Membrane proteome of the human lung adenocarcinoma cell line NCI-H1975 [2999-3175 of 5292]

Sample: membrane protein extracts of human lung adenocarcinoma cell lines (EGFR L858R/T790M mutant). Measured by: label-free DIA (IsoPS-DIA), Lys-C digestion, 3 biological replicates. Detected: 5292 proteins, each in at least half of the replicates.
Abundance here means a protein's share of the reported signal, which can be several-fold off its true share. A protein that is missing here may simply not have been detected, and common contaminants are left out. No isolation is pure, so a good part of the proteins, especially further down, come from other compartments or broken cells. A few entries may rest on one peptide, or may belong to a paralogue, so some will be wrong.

• SART1 (U4/U6.U5 tri-snRNP-associated protein 1); 24 ppm
• LRIG2 (Leucine-rich repeats and immunoglobulin-like domains protein 2); 24 ppm
• PLPP3 (Phospholipid phosphatase 3); 24 ppm
• SLC1A4 (Neutral amino acid transporter A); 24 ppm
• EIF2B4 (Translation initiation factor eIF2B subunit delta); 24 ppm
• ORC3 (Origin recognition complex subunit 3); 24 ppm
• FNDC3B (Fibronectin type III domain-containing protein 3B); 24 ppm
• PTGS2 (Prostaglandin G/H synthase 2); 24 ppm
• GNPNAT1 (Glucosamine 6-phosphate N-acetyltransferase); 24 ppm
• PLPP1 (Phospholipid phosphatase 1); 24 ppm
• CLDND1 (Claudin domain-containing protein 1); 24 ppm
• FCGRT (IgG receptor FcRn large subunit p51); 24 ppm
• MX1 (Interferon-induced GTP-binding protein Mx1); 24 ppm
• TSPAN8 (Tetraspanin-8); 24 ppm
• ATG16L1 (Autophagy-related protein 16-1); 24 ppm
• PCK2 (Phosphoenolpyruvate carboxykinase [GTP], mitochondrial); 24 ppm
• GALNT13 (Polypeptide N-acetylgalactosaminyltransferase 13); 24 ppm, seen in 2 of 3
• FOXK1 (Forkhead box protein K1); 24 ppm
• IFT56 (Intraflagellar transport protein 56); 24 ppm
• CCPG1 (Cell cycle progression protein 1); 24 ppm
• EPG5 (Ectopic P granules protein 5 homolog); 24 ppm
• CHIC1 (Cysteine-rich hydrophobic domain-containing protein 1); 24 ppm
• TCTN2 (Tectonic-2); 24 ppm
• QSOX1 (Sulfhydryl oxidase 1); 24 ppm
• TOR1B (Torsin-1B); 24 ppm
• GGCT (Gamma-glutamylcyclotransferase); 24 ppm
• AHCTF1 (Protein ELYS); 24 ppm
• AP2S1 (AP-2 complex subunit sigma); 24 ppm
• OXCT1 (Succinyl-CoA:3-ketoacid coenzyme A transferase 1, mitochondrial); 24 ppm
• ARHGAP12 (Rho GTPase-activating protein 12); 24 ppm
• TBPL1 (TATA box-binding protein-like 1); 24 ppm
• ROCK1 (Rho-associated protein kinase 1); 24 ppm
• CAMK2B/CAMK2G (Calcium/calmodulin-dependent protein kinase type II subunit beta); 24 ppm
• PTPN12 (Tyrosine-protein phosphatase non-receptor type 12); 24 ppm
• SRPK1 (SRSF protein kinase 1); 24 ppm
• NHERF2 (Na(+)/H(+) exchange regulatory cofactor NHE-RF2); 24 ppm
• CRTAP (Cartilage-associated protein); 24 ppm
• GPX1 (Glutathione peroxidase 1); 24 ppm
• SMARCA2 (SWI/SNF-related matrix-associated actin-dependent regulator of chromatin subfamily A member 2); 24 ppm
• CEACAM1 (Cell adhesion molecule CEACAM1); 24 ppm
• IFIT3 (Interferon-induced protein with tetratricopeptide repeats 3); 24 ppm
• CCNB2 (G2/mitotic-specific cyclin-B2); 24 ppm
• PTPN23 (Tyrosine-protein phosphatase non-receptor type 23); 24 ppm
• TK1 (Thymidine kinase, cytosolic); 24 ppm
• TRIM65 (E3 ubiquitin-protein ligase TRIM65); 24 ppm
• CPNE1 (Copine-1); 24 ppm
• MLH1 (DNA mismatch repair protein Mlh1); 24 ppm
• UBTD2 (Ubiquitin domain-containing protein 2); 24 ppm
• MARVELD3 (MARVEL domain-containing protein 3); 24 ppm
• DOCK10 (Dedicator of cytokinesis protein 10); 23 ppm
• GCC1 (GRIP and coiled-coil domain-containing protein 1); 23 ppm
• TLCD4 (TLC domain-containing protein 4); 23 ppm
• RNF13 (E3 ubiquitin-protein ligase RNF13); 23 ppm
• STXBP6 (Syntaxin-binding protein 6); 23 ppm, seen in 2 of 3
• KIFAP3 (Kinesin-associated protein 3); 23 ppm
• HMMR (Hyaluronan mediated motility receptor); 23 ppm
• UBR7 (Putative E3 ubiquitin-protein ligase UBR7); 23 ppm
• RAVER1 (Ribonucleoprotein PTB-binding 1); 23 ppm
• PLEKHA5 (Pleckstrin homology domain-containing family A member 5); 23 ppm
• GTF2E2 (Transcription initiation factor IIE subunit beta); 23 ppm
• IL13RA1 (Interleukin-13 receptor subunit alpha-1); 23 ppm
• TAOK3 (Serine/threonine-protein kinase TAO3); 23 ppm
• ATXN10 (Ataxin-10); 23 ppm
• ABCF3 (ATP-binding cassette sub-family F member 3); 23 ppm
• LAMTOR4 (Ragulator complex protein LAMTOR4); 23 ppm
• GUF1 (Translation factor GUF1, mitochondrial); 23 ppm
• KPNA1 (Importin subunit alpha-5); 23 ppm
• PGRMC1 (Membrane-associated progesterone receptor component 1); 23 ppm
• TRIP13 (Pachytene checkpoint protein 2 homolog); 23 ppm
• ALG10 (Dol-P-Glc:Glc(2)Man(9)GlcNAc(2)-PP-Dol alpha-1,2-glucosyltransferase); 23 ppm
• SLC41A3 (Solute carrier family 41 member 3); 23 ppm
• GCC2 (GRIP and coiled-coil domain-containing protein 2); 23 ppm
• METTL1 (tRNA (guanine-N(7)-)-methyltransferase); 23 ppm
• MFSD11 (UNC93-like protein MFSD11); 23 ppm
• NRBP1 (Nuclear receptor-binding protein); 23 ppm
• VPS37A (Vacuolar protein sorting-associated protein 37A); 23 ppm
• MRPS9 (Small ribosomal subunit protein uS9m); 23 ppm
• SHTN1 (Shootin-1); 23 ppm
• PHLDA1 (Pleckstrin homology-like domain family A member 1); 23 ppm
• INTS13 (Integrator complex subunit 13); 23 ppm
• UQCC6 (Ubiquinol-cytochrome c reductase complex assembly factor 6); 23 ppm
• PUM2 (Pumilio homolog 2); 23 ppm
• FAU (Ubiquitin-like FUBI-ribosomal protein eS30 fusion protein); 23 ppm
• MRPL51 (Large ribosomal subunit protein mL51); 23 ppm
• HDGFL2 (Hepatoma-derived growth factor-related protein 2); 23 ppm
• MICU2 (Calcium uptake protein 2, mitochondrial); 23 ppm
• PLOD3 (Multifunctional procollagen lysine hydroxylase and glycosyltransferase LH3); 23 ppm
• GLB1 (Beta-galactosidase); 23 ppm
• ITPR1 (Inositol 1,4,5-trisphosphate-gated calcium channel ITPR1); 23 ppm
• RAB24 (Ras-related protein Rab-24); 23 ppm
• CLASP1 (CLIP-associating protein 1); 23 ppm
• MTMR1 (Phosphatidylinositol-3-phosphate phosphatase MTMR1); 23 ppm
• SPECC1L (Cytospin-A); 23 ppm
• MAD1L1 (Mitotic spindle assembly checkpoint protein MAD1); 23 ppm
• SLC67A1 (Solute carrier family 67 member A1); 23 ppm
• AAR2 (Protein AAR2 homolog); 23 ppm
• ATM (Serine-protein kinase ATM); 23 ppm
• GTPBP10 (GTP-binding protein 10); 23 ppm
• GNL3L (Guanine nucleotide-binding protein-like 3-like protein); 23 ppm
• STX2 (Syntaxin-2); 23 ppm
• RECQL5 (ATP-dependent DNA helicase Q5); 23 ppm
• GCNT1 (Beta-1,3-galactosyl-O-glycosyl-glycoprotein beta-1,6-N-acetylglucosaminyltransferase); 23 ppm
• DNAAF5 (Dynein axonemal assembly factor 5); 23 ppm
• NUP54 (Nucleoporin p54); 23 ppm
• RPS6KA4 (Ribosomal protein S6 kinase alpha-4); 23 ppm
• CHCHD2 (Coiled-coil-helix-coiled-coil-helix domain-containing protein 2); 23 ppm
• NRDE2 (Nuclear exosome regulator NRDE2); 23 ppm
• OSBP (Oxysterol-binding protein 1); 23 ppm
• PALM2AKAP2 (PALM2-AKAP2 fusion protein); 23 ppm
• SYTL2 (Synaptotagmin-like protein 2); 23 ppm
• RUFY2 (RUN and FYVE domain-containing protein 2); 23 ppm
• ABLIM1 (Actin-binding LIM protein 1); 23 ppm
• F2RL1 (Proteinase-activated receptor 2); 23 ppm
• MMAB (Corrinoid adenosyltransferase MMAB); 23 ppm, seen in 2 of 3
• PBK (Lymphokine-activated killer T-cell-originated protein kinase); 23 ppm
• DCTN3 (Dynactin subunit 3); 23 ppm
• MAP1B (Microtubule-associated protein 1B); 23 ppm
• DOCK5 (Dedicator of cytokinesis protein 5); 23 ppm
• SYAP1 (Synapse-associated protein 1); 23 ppm
• CNN3 (Calponin-3); 23 ppm
• MKLN1 (Muskelin); 23 ppm
• CASD1 (N-acetylneuraminate (7)9-O-acetyltransferase); 23 ppm
• WDR26 (WD repeat-containing protein 26); 23 ppm
• NIP7 (60S ribosome subunit biogenesis protein NIP7 homolog); 23 ppm
• S100A13 (Protein S100-A13); 23 ppm
• ME2 (NAD-dependent malic enzyme, mitochondrial); 23 ppm
• FAM120C (Constitutive coactivator of PPAR-gamma-like protein 2); 23 ppm
• TASOR (Protein TASOR); 23 ppm
• UBAC1 (Ubiquitin-associated domain-containing protein 1); 23 ppm
• ATOX1 (Copper transport protein ATOX1); 23 ppm
• MT-CYB (Cytochrome b); 22 ppm
• GABPA (GA-binding protein alpha chain); 22 ppm
• MME (Neprilysin); 22 ppm
• GSR (Glutathione reductase, mitochondrial); 22 ppm
• SEMA4B (Semaphorin-4B); 22 ppm
• PARVA (Alpha-parvin); 22 ppm
• ARL3 (ADP-ribosylation factor-like protein 3); 22 ppm
• WRNIP1 (ATPase WRNIP1); 22 ppm
• RMC1 (Regulator of MON1-CCZ1 complex); 22 ppm
• STRIP2 (Striatin-interacting protein 2); 22 ppm
• TMEM258 (Dolichyl-diphosphooligosaccharide--protein glycosyltransferase subunit TMEM258); 22 ppm
• THUMPD3 (tRNA (guanine(6)-N(2))-methyltransferase THUMP3); 22 ppm
• HLA-H (Putative HLA class I histocompatibility antigen, alpha chain H); 22 ppm, seen in 2 of 3
• NUP153 (Nuclear pore complex protein Nup153); 22 ppm
• NOP9 (Nucleolar protein 9); 22 ppm
• ASL (Argininosuccinate lyase); 22 ppm
• XRCC4 (DNA repair protein XRCC4); 22 ppm
• CHMP3 (Charged multivesicular body protein 3); 22 ppm
• RING1/RNF2 (E3 ubiquitin-protein ligase RING1); 22 ppm
• FRYL (Protein furry homolog-like); 22 ppm
• DGUOK (Deoxyguanosine kinase, mitochondrial); 22 ppm
• ICAM2 (Intercellular adhesion molecule 2); 22 ppm
• CARMIL1 (F-actin-uncapping protein LRRC16A); 22 ppm
• MARVELD2 (MARVEL domain-containing protein 2); 22 ppm
• DHX32 (Putative pre-mRNA-splicing factor ATP-dependent RNA helicase DHX32); 22 ppm
• TRAPPC8 (Trafficking protein particle complex subunit 8); 22 ppm
• DOCK1 (Dedicator of cytokinesis protein 1); 22 ppm
• NSUN4 (5-cytosine rRNA methyltransferase NSUN4); 22 ppm
• NOSIP (Nitric oxide synthase-interacting protein); 22 ppm
• SLC35E1 (Solute carrier family 35 member E1); 22 ppm
• COA1 (Cytochrome c oxidase assembly factor 1 homolog); 22 ppm
• HMGCL (Hydroxymethylglutaryl-CoA lyase, mitochondrial); 22 ppm
• CYSRT1 (Cysteine-rich tail protein 1); 22 ppm
• URGCP (Up-regulator of cell proliferation); 22 ppm
• MCTS1 (Malignant T-cell-amplified sequence 1); 22 ppm
• VMA12 (Vacuolar ATPase assembly protein VMA12); 22 ppm
• PMVK (Phosphomevalonate kinase); 22 ppm
• CYP39A1 (24-hydroxycholesterol 7-alpha-hydroxylase); 22 ppm, seen in 2 of 3
• CIRBP (Cold-inducible RNA-binding protein); 22 ppm
• GTPBP6 (Putative GTP-binding protein 6); 22 ppm
• CHMP1A (Charged multivesicular body protein 1a); 22 ppm
• BAG6 (Large proline-rich protein BAG6); 22 ppm
• DEGS1 (Sphingolipid delta(4)-desaturase DES1); 22 ppm
• C3 (Complement C3); 22 ppm
• ANXA6 (Annexin A6); 22 ppm
• TRIM32 (E3 ubiquitin-protein ligase TRIM32); 22 ppm
• RBM17 (Splicing factor 45); 22 ppm